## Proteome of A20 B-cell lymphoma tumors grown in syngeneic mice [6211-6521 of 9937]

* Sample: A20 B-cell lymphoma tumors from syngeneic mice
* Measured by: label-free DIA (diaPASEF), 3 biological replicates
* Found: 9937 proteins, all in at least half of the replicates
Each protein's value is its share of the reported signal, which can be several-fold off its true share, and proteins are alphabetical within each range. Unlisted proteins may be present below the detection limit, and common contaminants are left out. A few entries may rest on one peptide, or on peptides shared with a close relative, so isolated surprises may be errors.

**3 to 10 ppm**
gene	protein
Abhd1	Protein ABHD1
Abhd11	sn-1-specific diacylglycerol lipase ABHD11
Abhd17a	Alpha/beta hydrolase domain-containing protein 17A
Ablim1	Actin-binding LIM protein 1
Ablim3	Actin-binding LIM protein 3
Acp5	Tartrate-resistant acid phosphatase type 5
Adat3	Probable inactive tRNA-specific adenosine deaminase-like protein 3
Adss1	Adenylosuccinate synthetase isozyme 1
Aebp1	Adipocyte enhancer-binding protein 1
Agap3	Arf-GAP with GTPase, ANK repeat and PH domain-containing protein 3
Agt	Angiotensinogen
Aig1	Androgen-induced gene 1 protein
Ak4	Adenylate kinase 4, mitochondrial
Akr1b8	Aldose reductase-related protein 2
Alas1	5-aminolevulinate synthase, non-specific, mitochondrial
Alcam	CD166 antigen
Amz2	Archaemetzincin-2
Ankrd40	Ankyrin repeat domain-containing protein 40
Anln	Anillin
Ano1	Anoctamin-1
Aplp2	Amyloid beta precursor like protein 2
Arnt	Aryl hydrocarbon receptor nuclear translocator
Art3	Ecto-ADP-ribosyltransferase 3
As3mt	Arsenite methyltransferase
Atp11a	Phospholipid-transporting ATPase IH
Atp1b1	Sodium/potassium-transporting ATPase subunit beta-1
Atp2b4	Plasma membrane calcium-transporting ATPase 4
Atp6v1e2	V-type proton ATPase subunit E 2
Atxn1l	Ataxin-1-like
Atxn2	Ataxin-2
Aurka	Aurora kinase A
B9d2	B9 domain-containing protein 2
Bcam	Basal cell adhesion molecule
Bloc1s3	Biogenesis of lysosome-related organelles complex 1 subunit 3
Bri3	Membrane protein BRI3
C4bpa	C4b-binding protein
C9	Complement component C9
Calhm2	Calcium homeostasis modulator protein 2
Calhm6	Calcium homeostasis modulator protein 6
Ccne1	G1/S-specific cyclin-E1
Ccr1	C-C chemokine receptor type 1
Cd163	Scavenger receptor cysteine-rich type 1 protein M130
Cdc20	Cell division cycle protein 20 homolog
Cdc37l1	Hsp90 co-chaperone Cdc37-like 1
Cdk13	Cyclin-dependent kinase 13
Cdk5rap1	Mitochondrial tRNA methylthiotransferase CDK5RAP1
Cdkn1b	Cyclin-dependent kinase inhibitor 1B
Cdr2l	Cerebellar degeneration-related protein 2-like
Cenpi	Centromere protein I
Cenpu	Centromere protein U
Cep128	Centrosomal protein of 128 kDa
Cep43	Centrosomal protein 43
Cep76	Centrosomal protein of 76 kDa
Chd7	Chromodomain-helicase-DNA-binding protein 7
Chml	Rab proteins geranylgeranyltransferase component A 2
Chtf8	Chromosome transmission fidelity protein 8 homolog
Ciao2a	Cytosolic iron-sulfur assembly component 2A
Cinp	Cyclin-dependent kinase 2-interacting protein
Ckap2	Cytoskeleton-associated protein 2
Clec10a	C-type lectin domain family 10 member A
Clec2i	C-type lectin domain family 2 member I
Cmpk2	UMP-CMP kinase 2, mitochondrial
Col5a1	Collagen alpha-1(V) chain
Col6a4	Collagen alpha-4(VI) chain
Cox17	Cytochrome c oxidase copper chaperone
Cpn2	Carboxypeptidase N subunit 2
Cpped1	Serine/threonine-protein phosphatase CPPED1
Creld2	Protein disulfide isomerase Creld2
Cript	Cysteine-rich PDZ-binding protein
Cry1	Cryptochrome-1
Csnk1g1	Casein kinase I isoform gamma-1
Cyp2e1	Cytochrome P450 2E1
Dctd	Deoxycytidylate deaminase
Ddb2	DNA damage-binding protein 2
Decr2	Peroxisomal 2,4-dienoyl-CoA reductase [(3E)-enoyl-CoA-producing]
Dennd11	DENN domain-containing protein 11
Dennd1b	DENN domain-containing protein 1B
Deup1	Deuterosome assembly protein 1
Dglucy	D-glutamate cyclase, mitochondrial
Dhrs11	Dehydrogenase/reductase SDR family member 11
Dna2	DNA replication ATP-dependent helicase/nuclease DNA2
Dnajc25	DnaJ homolog subfamily C member 25
Dusp12	Dual specificity protein phosphatase 12
Dxo	Decapping and exoribonuclease protein
Ece1	Endothelin-converting enzyme 1
Edem2	ER degradation-enhancing alpha-mannosidase-like protein 2
Efemp1	EGF-containing fibulin-like extracellular matrix protein 1
Efemp2	EGF-containing fibulin-like extracellular matrix protein 2
Egln3	Prolyl hydroxylase EGLN3
Elf2	ETS-related transcription factor Elf-2
Enkd1	Enkurin domain-containing protein 1
Enpp7	Ectonucleotide pyrophosphatase/phosphodiesterase family member 7
Epha2	Ephrin type-A receptor 2
Fam118b	Protein FAM118B
Fam76a	Protein FAM76A
Fas	Tumor necrosis factor receptor superfamily member 6
Fbln1	Fibulin-1
Fbxl15	F-box/LRR-repeat protein 15
Fbxo4	F-box only protein 4
Fermt2	Fermitin family homolog 2
Fmc1	Protein FMC1 homolog
Fpr2	Formyl peptide receptor 2
Fxyd5	FXYD domain-containing ion transport regulator 5
Ganc	Neutral alpha-glucosidase C
Gpld1	Phosphatidylinositol-glycan-specific phospholipase D
Gstp2	Glutathione S-transferase P 2
Gtpbp2	GTP-binding protein 2
H2ax	Histone H2AX
H3-5	Histone H3.3C
Haus2	HAUS augmin-like complex subunit 2
Heatr5a	HEAT repeat-containing protein 5A
Herc2	E3 ubiquitin-protein ligase HERC2
Hmbox1	Homeobox-containing protein 1
Hmgb3	High mobility group protein B3
Hps3	BLOC-2 complex member HPS3
Ido1	Indoleamine 2,3-dioxygenase 1
Ifi202	Interferon-activable protein 202
Ifih1	Interferon-induced helicase C domain-containing protein 1
Ints6l	Integrator complex subunit 6-like
Irf2bpl	Probable E3 ubiquitin-protein ligase IRF2BPL
Irf9	Interferon regulatory factor 9
Itgb3bp	Centromere protein R
Jade3	Protein Jade-3
Jund	Transcription factor JunD
Kif18a	Kinesin-like protein KIF18A
Kif20b	Kinesin-like protein KIF20B
Klk4	Kallikrein-4
Kremen1	Kremen protein 1
L3mbtl2	Lethal(3)malignant brain tumor-like protein 2
Lcn2	Neutrophil gelatinase-associated lipocalin
Lhpp	Phospholysine phosphohistidine inorganic pyrophosphate phosphatase
Lig4	DNA ligase 4
Lmbrd2	G-protein coupled receptor-associated protein LMBRD2
Lmcd1	LIM and cysteine-rich domains protein 1
Lpl	Lipoprotein lipase
Lrp1b	Low-density lipoprotein receptor-related protein 1B
Lsm10	U7 snRNA-associated Sm-like protein LSm10
Ltbp4	Latent-transforming growth factor beta-binding protein 4
Lyset	Lysosomal enzyme trafficking factor
Map7d3	MAP7 domain-containing protein 3
Mast2	Microtubule-associated serine/threonine-protein kinase 2
Mbl2	Mannose-binding protein C
Mcrs1	Microspherule protein 1
Mcur1	Mitochondrial calcium uniporter regulator 1
Med12l	Mediator of RNA polymerase II transcription subunit 12-like protein
Med28	Mediator of RNA polymerase II transcription subunit 28
Med31	Mediator of RNA polymerase II transcription subunit 31
Med6	Mediator of RNA polymerase II transcription subunit 6
Miga1	Mitoguardin 1
Mpp7	MAGUK p55 subfamily member 7
Mrm2	rRNA methyltransferase 2, mitochondrial
Mtnd4l	NADH-ubiquinone oxidoreductase chain 4L
Mtrf1l	Peptide chain release factor 1-like, mitochondrial
Mtrr	Methionine synthase reductase
Mxra7	Matrix-remodeling-associated protein 7
Myh8	Myosin-8
Myom1	Myomesin-1
Nagk	N-acetyl-D-glucosamine kinase
Ncam1	Neural cell adhesion molecule 1
Ndc80	Kinetochore protein NDC80 homolog
Net1	Neuroepithelial cell-transforming gene 1 protein
Nf2	Merlin
Nfatc4	Nuclear factor of activated T-cells, cytoplasmic 4
Nfkbid	NF-kappa-B inhibitor delta
Ngrn	Neugrin
Ninj1	Ninjurin-1
Nmnat3	Nicotinamide/nicotinic acid mononucleotide adenylyltransferase 3
Nr2c2	Nuclear receptor subfamily 2 group C member 2
Nradd	Death domain-containing membrane protein NRADD
Nrp1	Neuropilin-1
Nsd3	Histone-lysine N-methyltransferase NSD3
Nt5e	5'-nucleotidase
Ntpcr	Cancer-related nucleoside-triphosphatase homolog
P2ry2	P2Y purinoceptor 2
Pacrgl	PACRG-like protein
Pald1	Paladin
Palld	Palladin
Pard6g	Partitioning defective 6 homolog gamma
Pde4c	3',5'-cyclic-AMP phosphodiesterase 4C
Pdp1	[Pyruvate dehydrogenase [acetyl-transferring]]-phosphatase 1, mitochondrial
Peds1	Plasmanylethanolamine desaturase 1
Pex10	Peroxisome biogenesis factor 10
Pex11g	Peroxisomal membrane protein 11C
Pex26	Peroxisome assembly protein 26
Pfkfb1	6-phosphofructo-2-kinase/fructose-2,6-bisphosphatase 1
Phaf1	Phagosome assembly factor 1
Phf12	PHD finger protein 12
Phf19	PHD finger protein 19
Pigm	GPI alpha-1,4-mannosyltransferase I, catalytic subunit
Pik3r2	Phosphatidylinositol 3-kinase regulatory subunit beta
Pinx1	PIN2/TERF1-interacting telomerase inhibitor 1
Pkig	cAMP-dependent protein kinase inhibitor gamma
Pnisr	Arginine/serine-rich protein PNISR
Ppcdc	Phosphopantothenoylcysteine decarboxylase
Ppm1k	Protein phosphatase Mn(2+)-dependent 1K
Ppt2	Lysosomal thioesterase PPT2
Prepl	Prolyl endopeptidase-like
Prkrip1	PRKR-interacting protein 1
Psmc3ip	Homologous-pairing protein 2 homolog
Ptgr1	Prostaglandin reductase 1
Pxk	PX domain-containing protein kinase-like protein
Pxn	Paxillin
Pygl	Glycogen phosphorylase, liver form
Q3TEI4	Uncharacterized protein C15orf39 homolog
Q91WE4	UPF0729 protein C18orf32 homolog
Q9CYI0	Protein Njmu-R1
Rab28	Ras-related protein Rab-28
Ranbp10	Ran-binding protein 10
Rarb	Retinoic acid receptor beta
Rb1	Retinoblastoma-associated protein
Rbpms	RNA-binding protein with multiple splicing
Reep3	Receptor expression-enhancing protein 3
Rere	Arginine-glutamic acid dipeptide repeats protein
Rhag	Ammonium transporter Rh type A
Ripor1	Rho family-interacting cell polarization regulator 1
Rnasek	Ribonuclease kappa
Rnf170	E3 ubiquitin-protein ligase RNF170
Rnf214	RING finger protein 214
Rnf220	E3 ubiquitin-protein ligase Rnf220
Rnf34	E3 ubiquitin-protein ligase RNF34
Robo1	Roundabout homolog 1
Rps6ka4	Ribosomal protein S6 kinase alpha-4
S1pr1	Sphingosine 1-phosphate receptor 1
Sacs	Sacsin
Samd1	Sterile alpha motif domain-containing protein 1
Sap30l	Histone deacetylase complex subunit SAP30L
Sarg	Specifically androgen-regulated gene protein
Sephs2	Selenide, water dikinase 2
Sergef	Secretion-regulating guanine nucleotide exchange factor
Sesn2	Sestrin-2
Sfn	14-3-3 protein sigma
Sh3bp5	SH3 domain-binding protein 5
Sirt7	NAD-dependent protein deacetylase sirtuin-7
Ska3	SKA complex subunit 3
Slain1	SLAIN motif-containing protein 1
Slamf7	SLAM family member 7
Slc11a2	Natural resistance-associated macrophage protein 2
Slc20a1	Sodium-dependent phosphate transporter 1
Slc2a8	Solute carrier family 2, facilitated glucose transporter member 8
Slc35b3	Adenosine 3'-phospho 5'-phosphosulfate transporter 2
Slc35f2	Solute carrier family 35 member F2
Slc38a9	Neutral amino acid transporter 9
Slc7a7	Y+L amino acid transporter 1
Slc9a7	Sodium/hydrogen exchanger 7
Smap	Small acidic protein
Smap1	Stromal membrane-associated protein 1
Smpdl3b	Acid sphingomyelinase-like phosphodiesterase 3b
Snap47	Synaptosomal-associated protein 47
Sncg	Gamma-synuclein
Sorbs1	Sorbin and SH3 domain-containing protein 1
St6galnac4	Alpha-N-acetyl-neuraminyl-2,3-beta-galactosyl-1,3-N-acetyl-galactosaminide alpha-2,6-sialyltransferase
Stk25	Serine/threonine-protein kinase 25
Stx11	Syntaxin-11
Stx3	Syntaxin-3
Sugp2	SURP and G-patch domain-containing protein 2
Supt20h	Transcription factor SPT20 homolog
Svil	Supervillin
Tanc2	Protein TANC2
Tank	TRAF family member-associated NF-kappa-B activator
Tbc1d25	TBC1 domain family member 25
Tes	Testin
Them4	Acyl-coenzyme A thioesterase THEM4
Ticam2	TIR domain-containing adapter molecule 2
Tjp1	Tight junction protein 1
Tma7	Translation machinery-associated protein 7
Tmem135	Transmembrane protein 135
Tmem222	Transmembrane protein 222
Tmem231	Transmembrane protein 231
Tmem35a	Novel acetylcholine receptor chaperone
Tnfaip8l1	Tumor necrosis factor alpha-induced protein 8-like protein 1
Tom1l2	TOM1-like protein 2
Tor1aip2	Torsin-1A-interacting protein 2
Tor2a	Torsin-2A
Traf1	TNF receptor-associated factor 1
Trappc10	Trafficking protein particle complex subunit 10
Trio	Triple functional domain protein
Trip4	Activating signal cointegrator 1
Trmt10a	tRNA methyltransferase 10 homolog A
Trnau1ap	tRNA selenocysteine 1-associated protein 1
Trps1	Zinc finger transcription factor Trps1
Trub2	Pseudouridylate synthase TRUB2, mitochondrial
Ttc19	Tetratricopeptide repeat protein 19, mitochondrial
Ttc33	Tetratricopeptide repeat protein 33
Tusc3	Dolichyl-diphosphooligosaccharide--protein glycosyltransferase subunit TUSC3
Txnl4b	Thioredoxin-like protein 4B
Tyk2	Non-receptor tyrosine-protein kinase TYK2
Ubash3b	Ubiquitin-associated and SH3 domain-containing protein B
Ubn2	Ubinuclein-2
Uevld	Ubiquitin-conjugating enzyme E2 variant 3
Uri1	Unconventional prefoldin RPB5 interactor
Uvssa	UV-stimulated scaffold protein A
Vps37a	Vacuolar protein sorting-associated protein 37A
Vps37b	Vacuolar protein sorting-associated protein 37B
Vps37c	Vacuolar protein sorting-associated protein 37C
Wee1	Wee1-like protein kinase
Wfs1	Wolframin
Xylb	Xylulose kinase
Yeats2	YEATS domain-containing protein 2
Yju2	Splicing factor YJU2
Zcchc10	Zinc finger CCHC domain-containing protein 10
Zdhhc5	Palmitoyltransferase ZDHHC5
Zfand6	AN1-type zinc finger protein 6
Zfp36l1	mRNA decay activator protein ZFP36L1
Zfp36l2	mRNA decay activator protein ZFP36L2
Zfyve27	Protrudin
Zmym3	Zinc finger MYM-type protein 3
Znf148	Zinc finger protein 148
Znf518b	Zinc finger protein 518B
Znf639	Zinc finger protein 639
Znf740	Zinc finger protein 740
Zrsr2	U2 small nuclear ribonucleoprotein auxiliary factor 35 kDa subunit-related protein 2